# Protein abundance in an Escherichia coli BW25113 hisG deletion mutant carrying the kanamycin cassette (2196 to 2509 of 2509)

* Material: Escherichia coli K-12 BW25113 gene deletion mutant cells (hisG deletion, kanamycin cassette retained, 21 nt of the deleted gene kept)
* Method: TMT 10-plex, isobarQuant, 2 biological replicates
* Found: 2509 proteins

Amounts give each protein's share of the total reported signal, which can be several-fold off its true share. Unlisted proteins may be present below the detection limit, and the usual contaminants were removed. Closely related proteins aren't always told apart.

| gene | protein name | abundance (ppm) | seen in |
| --- | --- | --- | --- |
| pdeL | Cyclic di-GMP phosphodiesterase PdeL | 15 | 2/2 |
| fxsA | UPF0716 protein FxsA | 15 | 2/2 |
| fieF | Cation-efflux pump FieF | 15 | 2/2 |
| cvrA | K(+)/H(+) antiporter NhaP2 | 15 | 2/2 |
| manY | PTS system mannose-specific EIIC component | 15 | 2/2 |
| thiM | Hydroxyethylthiazole kinase | 15 | 2/2 |
| nudI | Nucleoside triphosphatase NudI | 15 | 2/2 |
| ggt | Glutathione hydrolase proenzyme | 15 | 2/2 |
| actP | Cation/acetate symporter ActP | 15 | 1/2 |
| mepK | Peptidoglycan L,D-endopeptidase MepK | 14 | 2/2 |
| pstA | Phosphate transport system permease protein PstA | 14 | 2/2 |
| yfiE | Uncharacterized HTH-type transcriptional regulator YfiE | 14 | 2/2 |
| yhcA | Uncharacterized fimbrial chaperone YhcA | 14 | 2/2 |
| yigZ | IMPACT family member YigZ | 14 | 2/2 |
| yjeI | Uncharacterized protein YjeI | 14 | 2/2 |
| yfeR | Uncharacterized HTH-type transcriptional regulator YfeR | 14 | 2/2 |
| ampG | Anhydromuropeptide permease | 14 | 2/2 |
| yoeB | Toxin YoeB | 14 | 1/2 |
| yjeM | Inner membrane transporter YjeM | 14 | 2/2 |
| mtgA | Biosynthetic peptidoglycan transglycosylase | 14 | 2/2 |
| acrD | Probable aminoglycoside efflux pump | 14 | 2/2 |
| cynR | HTH-type transcriptional regulator CynR | 14 | 2/2 |
| yghA | Uncharacterized oxidoreductase YghA | 14 | 2/2 |
| tapT | tRNA-uridine aminocarboxypropyltransferase | 14 | 2/2 |
| yedJ | Uncharacterized protein YedJ | 14 | 1/2 |
| torR | TorCAD operon transcriptional regulatory protein TorR | 14 | 2/2 |
| idnK | Thermosensitive gluconokinase | 14 | 1/2 |
| elyC | Envelope biogenesis factor ElyC | 13 | 2/2 |
| chaB | Putative cation transport regulator ChaB | 13 | 2/2 |
| yhjG | AsmA family protein YhjG | 13 | 2/2 |
| araG | Arabinose import ATP-binding protein AraG | 13 | 2/2 |
| fucA | L-fuculose phosphate aldolase | 13 | 2/2 |
| cueR | HTH-type transcriptional regulator CueR | 13 | 2/2 |
| folK | 2-amino-4-hydroxy-6-hydroxymethyldihydropteridine pyrophosphokinase | 13 | 2/2 |
| aroP | Aromatic amino acid transport protein AroP | 13 | 2/2 |
| hypF | Carbamoyltransferase HypF | 13 | 2/2 |
| mutH | DNA mismatch repair protein MutH | 13 | 2/2 |
| adhP | Alcohol dehydrogenase, propanol-preferring | 13 | 1/2 |
| fhuE | Hydroxamate siderophore receptor FhuE | 13 | 2/2 |
| yddA | Inner membrane ABC transporter ATP-binding protein YddA | 13 | 2/2 |
| fliN | Flagellar motor switch protein FliN | 13 | 1/2 |
| dpiA | Transcriptional regulatory protein DpiA | 13 | 2/2 |
| dgoD | D-galactonate dehydratase | 13 | 1/2 |
| kduI | 4-deoxy-L-threo-5-hexosulose-uronate ketol-isomerase | 13 | 2/2 |
| bioF | 8-amino-7-oxononanoate synthase | 13 | 1/2 |
| ydjL | Uncharacterized zinc-type alcohol dehydrogenase-like protein YdjL | 12 | 2/2 |
| rluA | Dual-specificity RNA pseudouridine synthase RluA | 12 | 2/2 |
| fic | Probable protein adenylyltransferase Fic | 12 | 2/2 |
| mcrA | Type IV methyl-directed restriction enzyme EcoKMcrA | 12 | 2/2 |
| ogt | Methylated-DNA--protein-cysteine methyltransferase | 12 | 2/2 |
| sapC | Putrescine export system permease protein SapC | 12 | 2/2 |
| artQ | Arginine ABC transporter permease protein ArtQ | 12 | 2/2 |
| ydjG | NADH-specific methylglyoxal reductase | 12 | 2/2 |
| yafO | mRNA interferase toxin YafO | 12 | 2/2 |
| mazF | Endoribonuclease toxin MazF | 12 | 2/2 |
| ybbP | Uncharacterized ABC transporter permease YbbP | 12 | 2/2 |
| rtcB | RNA-splicing ligase RtcB | 12 | 2/2 |
| ygjP | UTP pyrophosphatase | 12 | 2/2 |
| nikE | Nickel import ATP-binding protein NikE | 12 | 2/2 |
| thiD | Hydroxymethylpyrimidine/phosphomethylpyrimidine kinase | 12 | 2/2 |
| nadD | Nicotinate-nucleotide adenylyltransferase | 12 | 2/2 |
| yibT | Uncharacterized protein YibT | 12 | 2/2 |
| waaL | O-antigen ligase | 12 | 1/2 |
| sapB | Putrescine export system permease protein SapB | 12 | 2/2 |
| ebgC | Evolved beta-galactosidase subunit beta | 12 | 2/2 |
| yhfK | Uncharacterized protein YhfK | 11 | 2/2 |
| arsC | Arsenate reductase | 11 | 2/2 |
| yjiR | Uncharacterized HTH-type transcriptional regulator YjiR | 11 | 2/2 |
| aat | Leucyl/phenylalanyl-tRNA--protein transferase | 11 | 2/2 |
| yeiB | Uncharacterized protein YeiB | 11 | 2/2 |
| aaaT | L-amino acid N-acetyltransferase AaaT | 11 | 2/2 |
| potF | Putrescine-binding periplasmic protein PotF | 11 | 2/2 |
| rclA | Probable pyridine nucleotide-disulfide oxidoreductase RclA | 11 | 2/2 |
| ptsA | Multiphosphoryl transfer protein 2 | 11 | 2/2 |
| yehR | Uncharacterized lipoprotein YehR | 11 | 2/2 |
| nikD | Nickel import ATP-binding protein NikD | 11 | 2/2 |
| ymgG | UPF0757 protein YmgG | 11 | 2/2 |
| torZ | Trimethylamine-N-oxide reductase 2 | 11 | 1/2 |
| yfhL | Ferredoxin YfhL | 11 | 2/2 |
| ycdZ | Inner membrane protein YcdZ | 11 | 2/2 |
| ybaP | Uncharacterized protein YbaP | 11 | 2/2 |
| hycI | Hydrogenase 3 maturation protease | 11 | 2/2 |
| betT | High-affinity choline transport protein | 11 | 2/2 |
| btuD | Vitamin B12 import ATP-binding protein BtuD | 11 | 2/2 |
| recX | Regulatory protein RecX | 11 | 2/2 |
| pdeH | Cyclic di-GMP phosphodiesterase PdeH | 11 | 2/2 |
| basS | Sensor protein BasS | 11 | 2/2 |
| yecJ | Uncharacterized protein YecJ | 11 | 2/2 |
| flgF | Flagellar basal-body rod protein FlgF | 11 | 2/2 |
| cspD | Cold shock-like protein CspD | 10 | 2/2 |
| yobH | Uncharacterized protein YobH | 10 | 2/2 |
| pdeI | Probable cyclic di-GMP phosphodiesterase PdeI | 10 | 2/2 |
| mhpF | Acetaldehyde dehydrogenase | 10 | 2/2 |
| yieE | Uncharacterized protein YieE | 10 | 2/2 |
| yffR | Uncharacterized protein YffR | 10 | 2/2 |
| ygaC | Uncharacterized protein YgaC | 10 | 2/2 |
| cspG | Cold shock-like protein CspG | 10 | 2/2 |
| glsA1 | Glutaminase 1 | 10 | 1/2 |
| ydjH | Uncharacterized sugar kinase YdjH | 10 | 2/2 |
| yahO | Uncharacterized protein YahO | 10 | 2/2 |
| gsiD | Glutathione transport system permease protein GsiD | 10 | 2/2 |
| nupG | Nucleoside permease NupG | 10 | 2/2 |
| yiaU | Uncharacterized HTH-type transcriptional regulator YiaU | 10 | 2/2 |
| rnk | Regulator of nucleoside diphosphate kinase | 10 | 2/2 |
| gatR | Putative galactitol utilization operon repressor | 10 | 2/2 |
| smrA | Probable DNA endonuclease SmrA | 10 | 2/2 |
| hyaB | Hydrogenase-1 large chain | 10 | 2/2 |
| mhpE | 4-hydroxy-2-oxovalerate aldolase | 10 | 2/2 |
| ymgD | Uncharacterized protein YmgD | 9.9 | 2/2 |
| acpT | 4'-phosphopantetheinyl transferase AcpT | 9.9 | 2/2 |
| cheB | Protein-glutamate methylesterase/protein-glutamine glutaminase | 9.7 | 2/2 |
| eutK | Bacterial microcompartment shell protein EutK | 9.7 | 2/2 |
| ydcR | Uncharacterized HTH-type transcriptional regulator YdcR | 9.7 | 2/2 |
| uppP | Undecaprenyl-diphosphatase | 9.7 | 2/2 |
| mdtB | Multidrug resistance protein MdtB | 9.6 | 2/2 |
| mlaE | Intermembrane phospholipid transport system permease protein MlaE | 9.6 | 2/2 |
| otnI | 2-oxo-tetronate isomerase | 9.6 | 2/2 |
| nanS | Probable 9-O-acetyl-N-acetylneuraminic acid deacetylase | 9.5 | 2/2 |
| yqiB | Uncharacterized protein YqiB | 9.5 | 2/2 |
| cobT | Nicotinate-nucleotide--dimethylbenzimidazole phosphoribosyltransferase | 9.4 | 2/2 |
| rbsC | Ribose import permease protein RbsC | 9.4 | 2/2 |
| fsaA | Fructose-6-phosphate aldolase 1 | 9.4 | 1/2 |
| argF | Ornithine carbamoyltransferase subunit F | 9.4 | 2/2 |
| yfcF | Glutathione S-transferase YfcF | 9.3 | 2/2 |
| yidZ | HTH-type transcriptional regulator YidZ | 9.3 | 2/2 |
| dinJ | Antitoxin DinJ | 9.3 | 2/2 |
| hprS | Sensor histidine kinase HprS | 9.2 | 2/2 |
| yjbD | Uncharacterized protein YjbD | 9.2 | 2/2 |
| yphF | ABC transporter periplasmic-binding protein YphF | 9.2 | 2/2 |
| thiC | Phosphomethylpyrimidine synthase | 9.1 | 2/2 |
| ybhS | Probable multidrug ABC transporter permease YbhS | 9.1 | 2/2 |
| creC | Sensor protein CreC | 9.1 | 2/2 |
| motB | Motility protein B | 9.1 | 2/2 |
| yfcJ | Uncharacterized MFS-type transporter YfcJ | 9 | 2/2 |
| yhbP | UPF0306 protein YhbP | 9 | 2/2 |
| fsaB | Fructose-6-phosphate aldolase 2 | 8.9 | 2/2 |
| yjiN | Uncharacterized protein YjiN | 8.8 | 2/2 |
| gfcE | Putative polysaccharide export protein GfcE | 8.8 | 2/2 |
| ygcP | Uncharacterized protein YgcP | 8.8 | 1/2 |
| rpmI | Large ribosomal subunit protein bL35 | 8.8 | 2/2 |
| epmC | Elongation factor P lysine hydroxylase | 8.7 | 1/2 |
| lhgD | L-2-hydroxyglutarate dehydrogenase | 8.7 | 2/2 |
| punR | HTH-type transcriptional regulator PunR | 8.6 | 2/2 |
| mnaT | L-amino acid N-acyltransferase MnaT | 8.6 | 2/2 |
| ychH | Uncharacterized protein YchH | 8.4 | 2/2 |
| ynfC | UPF0257 lipoprotein YnfC | 8.3 | 2/2 |
| ttdR | HTH-type transcriptional activator TtdR | 8.2 | 2/2 |
| yejG | Uncharacterized protein YejG | 8.2 | 2/2 |
| fliD | Flagellar hook-associated protein 2 | 8 | 2/2 |
| yoaA | ATP-dependent DNA helicase YoaA | 8 | 1/2 |
| nudL | Uncharacterized Nudix hydrolase NudL | 7.9 | 2/2 |
| tam | Trans-aconitate 2-methyltransferase | 7.9 | 2/2 |
| trpE | Anthranilate synthase component 1 | 7.9 | 2/2 |
| pdeN | Probable cyclic di-GMP phosphodiesterase PdeN | 7.8 | 2/2 |
| yqiA | Esterase YqiA | 7.8 | 2/2 |
| ydhS | Uncharacterized protein YdhS | 7.8 | 2/2 |
| flgL | Flagellar hook-associated protein 3 | 7.7 | 2/2 |
| yafN | Antitoxin YafN | 7.7 | 2/2 |
| yraN | UPF0102 protein YraN | 7.6 | 1/2 |
| nrdF | Ribonucleoside-diphosphate reductase 2 subunit beta | 7.6 | 2/2 |
| mobA | Molybdenum cofactor guanylyltransferase | 7.4 | 2/2 |
| ydfO | Uncharacterized protein YdfO | 7.4 | 1/2 |
| ycfL | Uncharacterized protein YcfL | 7.4 | 2/2 |
| xdhA | Putative xanthine dehydrogenase molybdenum-binding subunit XdhA | 7.3 | 2/2 |
| qseC | Sensor protein QseC | 7.3 | 1/2 |
| tap | Methyl-accepting chemotaxis protein IV | 7.3 | 2/2 |
| ansP | L-asparagine permease | 7.3 | 2/2 |
| gltJ | Glutamate/aspartate import permease protein GltJ | 7.3 | 2/2 |
| yidQ | Uncharacterized protein YidQ | 7.2 | 1/2 |
| pxpB | 5-oxoprolinase subunit B | 7.1 | 2/2 |
| pxpA | 5-oxoprolinase subunit A | 7.1 | 2/2 |
| cheY | Chemotaxis protein CheY | 7.1 | 2/2 |
| ygcU | Uncharacterized FAD-linked oxidoreductase YgcU | 7.1 | 1/2 |
| yadE | Uncharacterized protein YadE | 7.1 | 2/2 |
| yegS | Lipid kinase YegS | 7 | 1/2 |
| hybE | Hydrogenase-2 operon protein HybE | 7 | 2/2 |
| nemR | HTH-type transcriptional repressor NemR | 6.8 | 2/2 |
| sutR | HTH-type transcriptional regulator SutR | 6.6 | 2/2 |
| ybjJ | Inner membrane protein YbjJ | 6.5 | 2/2 |
| codB | Cytosine permease | 6.5 | 2/2 |
| marA | Multiple antibiotic resistance protein MarA | 6.5 | 2/2 |
| yfaE | Uncharacterized ferredoxin-like protein YfaE | 6.5 | 1/2 |
| mcrC | Type IV methyl-directed restriction enzyme EcoKMcrBC | 6.4 | 1/2 |
| rimL | Ribosomal-protein-serine acetyltransferase | 6.2 | 2/2 |
| dinF | DNA damage-inducible protein F | 6.2 | 2/2 |
| gmd | GDP-mannose 4,6-dehydratase | 6.1 | 1/2 |
| yebE | Inner membrane protein YebE | 6 | 1/2 |
| yggT | Uncharacterized protein YggT | 6 | 2/2 |
| sgcA | Putative phosphotransferase IIA component SgcA | 6 | 2/2 |
| ybaE | Uncharacterized protein YbaE | 6 | 2/2 |
| ycgX | Uncharacterized protein YcgX | 6 | 1/2 |
| yecE | UPF0759 protein YecE | 5.9 | 2/2 |
| yegV | Uncharacterized sugar kinase YegV | 5.8 | 2/2 |
| cheZ | Protein phosphatase CheZ | 5.6 | 2/2 |
| flhD | Flagellar transcriptional regulator FlhD | 5.6 | 2/2 |
| ccmA | Cytochrome c biogenesis ATP-binding export protein CcmA | 5.6 | 1/2 |
| abpA | Anti-bacteriophage protein A | 5.6 | 2/2 |
| nanQ | N-acetylneuraminate anomerase NanQ | 5.6 | 1/2 |
| yjiL | Uncharacterized protein YjiL | 5.5 | 2/2 |
| rseA | Anti-sigma-E factor RseA | 5.5 | 2/2 |
| treF | Cytoplasmic trehalase | 5.4 | 2/2 |
| nadA | Quinolinate synthase | 5.3 | 1/2 |
| yfhG | Uncharacterized protein YfhG | 5.3 | 1/2 |
| yhjC | Uncharacterized HTH-type transcriptional regulator YhjC | 5.2 | 2/2 |
| kdpB | Potassium-transporting ATPase ATP-binding subunit | 5.2 | 2/2 |
| cobU | Bifunctional adenosylcobalamin biosynthesis protein CobU | 5.2 | 2/2 |
| nfrB | Bacteriophage adsorption protein B | 5.1 | 2/2 |
| yheT | Putative esterase YheT | 5.1 | 2/2 |
| sufA | Iron-sulfur cluster assembly protein SufA | 5.1 | 1/2 |
| ulaC | Ascorbate-specific PTS system EIIA component | 4.9 | 2/2 |
| yphH | Uncharacterized protein YphH | 4.8 | 1/2 |
| ymfE | Uncharacterized protein YmfE | 4.6 | 1/2 |
| ykgM | Large ribosomal subunit protein bL31B | 4.6 | 1/2 |
| ybaQ | Uncharacterized HTH-type transcriptional regulator YbaQ | 4.5 | 2/2 |
| acpH | Acyl carrier protein phosphodiesterase | 4.5 | 2/2 |
| fhlA | Formate hydrogenlyase transcriptional activator FhlA | 4.5 | 1/2 |
| recT | Protein RecT | 4.5 | 1/2 |
| bioD1 | ATP-dependent dethiobiotin synthetase BioD 1 | 4.4 | 2/2 |
| mpaA | Murein peptide amidase A | 4.4 | 1/2 |
| flgA | Flagella basal body P-ring formation protein FlgA | 4.4 | 2/2 |
| fliS | Flagellar secretion chaperone FliS | 4.4 | 2/2 |
| dmlA | D-malate dehydrogenase [decarboxylating] | 4.3 | 1/2 |
| yccM | Putative electron transport protein YccM | 4.3 | 2/2 |
| fes | Iron(III) enterobactin esterase | 4.3 | 2/2 |
| ydhY | Uncharacterized ferredoxin-like protein YdhY | 4.2 | 2/2 |
| bsmA | Lipoprotein BsmA | 4.2 | 1/2 |
| fhuF | Ferric siderophore reductase | 4.2 | 2/2 |
| nrdG | Anaerobic ribonucleoside-triphosphate reductase-activating protein | 4.2 | 1/2 |
| viaA | Regulatory protein ViaA | 4.2 | 1/2 |
| pheP | Phenylalanine-specific permease | 4.2 | 2/2 |
| arfB | Peptidyl-tRNA hydrolase ArfB | 4.1 | 2/2 |
| idi | Isopentenyl-diphosphate Delta-isomerase | 4 | 2/2 |
| yhaK | Pirin-like protein YhaK | 4 | 1/2 |
| ycgB | Uncharacterized protein YcgB | 4 | 1/2 |
| ugd | UDP-glucose 6-dehydrogenase | 3.9 | 1/2 |
| yjcZ | Uncharacterized protein YjcZ | 3.8 | 2/2 |
| kbaZ | D-tagatose-1,6-bisphosphate aldolase subunit KbaZ | 3.8 | 1/2 |
| fcl | GDP-L-fucose synthase | 3.7 | 1/2 |
| alkA | DNA-3-methyladenine glycosylase 2 | 3.7 | 2/2 |
| kefF | Glutathione-regulated potassium-efflux system ancillary protein KefF | 3.6 | 1/2 |
| mocA | Molybdenum cofactor cytidylyltransferase | 3.6 | 1/2 |
| intZ | Prophage integrase IntZ | 3.6 | 1/2 |
| ddpA | Probable D,D-dipeptide-binding periplasmic protein DdpA | 3.6 | 1/2 |
| yicI | Alpha-xylosidase | 3.5 | 2/2 |
| cusS | Sensor histidine kinase CusS | 3.5 | 1/2 |
| kbaY | D-tagatose-1,6-bisphosphate aldolase subunit KbaY | 3.4 | 1/2 |
| yjiX | Uncharacterized protein YjiX | 3.3 | 1/2 |
| yneE | Voltage-dependent anion channel-forming protein YneE | 3.3 | 2/2 |
| cheR | Chemotaxis protein methyltransferase | 3.3 | 2/2 |
| dlgD | 2,3-diketo-L-gulonate reductase | 3.2 | 2/2 |
| paaJ | 3-oxoadipyl-CoA/3-oxo-5,6-dehydrosuberyl-CoA thiolase | 3.2 | 1/2 |
| caiB | L-carnitine CoA-transferase | 3.2 | 2/2 |
| ynjA | Uncharacterized protein YnjA | 3.1 | 2/2 |
| yejE | Inner membrane ABC transporter permease protein YejE | 3.1 | 2/2 |
| ydjJ | Uncharacterized zinc-type alcohol dehydrogenase-like protein YdjJ | 3 | 1/2 |
| yihT | Sulfofructosephosphate aldolase | 3 | 2/2 |
| ascB | 6-phospho-beta-glucosidase AscB | 3 | 1/2 |
| motA | Motility protein A | 2.9 | 1/2 |
| lysO | Lysine exporter LysO | 2.9 | 2/2 |
| ydiK | Putative transport protein YdiK | 2.8 | 1/2 |
| yfiR | Protein YfiR | 2.8 | 2/2 |
| ILVG | Acetolactate synthase isozyme 2 large subunit | 2.8 | 2/2 |
| aidB | Putative acyl-CoA dehydrogenase AidB | 2.8 | 1/2 |
| yejB | Inner membrane ABC transporter permease protein YejB | 2.8 | 1/2 |
| zinT | Metal-binding protein ZinT | 2.7 | 1/2 |
| ygcE | Uncharacterized sugar kinase YgcE | 2.7 | 1/2 |
| allB | Allantoinase | 2.6 | 2/2 |
| cpxP | Periplasmic protein CpxP | 2.6 | 2/2 |
| ves | Protein Ves | 2.5 | 1/2 |
| livF | High-affinity branched-chain amino acid transport ATP-binding protein LivF | 2.3 | 1/2 |
| ynjD | Uncharacterized ABC transporter ATP-binding protein YnjD | 2.2 | 2/2 |
| flgC | Flagellar basal-body rod protein FlgC | 2.2 | 1/2 |
| pdeR | Cyclic di-GMP phosphodiesterase PdeR | 2.1 | 1/2 |
| entH | Proofreading thioesterase EntH | 2.1 | 1/2 |
| fhuB | Iron(3+)-hydroxamate import system permease protein FhuB | 2.1 | 1/2 |
| livG | High-affinity branched-chain amino acid transport ATP-binding protein LivG | 2 | 1/2 |
| yafT | Uncharacterized lipoprotein YafT | 2 | 1/2 |
| yfgG | Protein YfgG | 2 | 2/2 |
| ydiF | Acetate CoA-transferase YdiF | 1.9 | 2/2 |
| aceK | Isocitrate dehydrogenase kinase/phosphatase | 1.9 | 2/2 |
| paaF | 2,3-dehydroadipyl-CoA hydratase | 1.8 | 1/2 |
| cdsA | Phosphatidate cytidylyltransferase | 1.7 | 2/2 |
| pbpC | Penicillin-binding protein 1C | 1.7 | 1/2 |
| ynjH | Uncharacterized protein YnjH | 1.6 | 1/2 |
| bcsC | Cellulose synthase operon protein C | 1.6 | 1/2 |
| cbpM | Chaperone modulatory protein CbpM | 1.6 | 1/2 |
| ydeP | Protein YdeP | 1.6 | 1/2 |
| yecN | Inner membrane protein YecN | 1.5 | 1/2 |
| uhpT | Hexose-6-phosphate:phosphate antiporter | 1.5 | 2/2 |
| kefB | Glutathione-regulated potassium-efflux system protein KefB | 1.4 | 1/2 |
| ydbL | Probable chaperone-like protein YdbL | 1.3 | 1/2 |
| emrD | Multidrug resistance protein D | 1.3 | 2/2 |
| agaV | N-acetylgalactosamine-specific phosphotransferase enzyme IIB component 2 | 1.3 | 1/2 |
| mngB | Mannosylglycerate hydrolase | 1.2 | 1/2 |
| ygfK | Putative oxidoreductase YgfK | 1.2 | 1/2 |
| yhfG | Uncharacterized protein YhfG | 1.2 | 2/2 |
| caiC | Crotonobetaine/carnitine--CoA ligase | 1.1 | 1/2 |
| csdE | Sulfur acceptor protein CsdE | 1.1 | 2/2 |
| fimH | Type 1 fimbrin D-mannose specific adhesin | 1.1 | 1/2 |
| thpR | RNA 2',3'-cyclic phosphodiesterase | 1 | 2/2 |
| prpD | 2-methylcitrate dehydratase | 1 | 1/2 |
| yadS | UPF0126 inner membrane protein YadS | 0.97 | 1/2 |
| ydiE | Uncharacterized protein YdiE | 0.91 | 1/2 |
| frlC | Fructoselysine 3-epimerase | 0.86 | 1/2 |
| yhjX | Uncharacterized MFS-type transporter YhjX | 0.84 | 1/2 |
| panF | Sodium/pantothenate symporter | 0.82 | 1/2 |
| yihG | 1-acylglycerol-3-phosphate O-acyltransferase YihG | 0.78 | 1/2 |
| sbmA | Peptide antibiotic transporter SbmA | 0.73 | 1/2 |
| flk | Flagellar regulator flk | 0.59 | 1/2 |
| flhE | Flagellar protein FlhE | 0.49 | 1/2 |
| yddE | Uncharacterized isomerase YddE | 0.46 | 1/2 |
| yeeR | Inner membrane protein YeeR | 0.39 | 1/2 |
| manB | Phosphomannomutase | 0.38 | 1/2 |
| astD | N-succinylglutamate 5-semialdehyde dehydrogenase | 0.19 | 1/2 |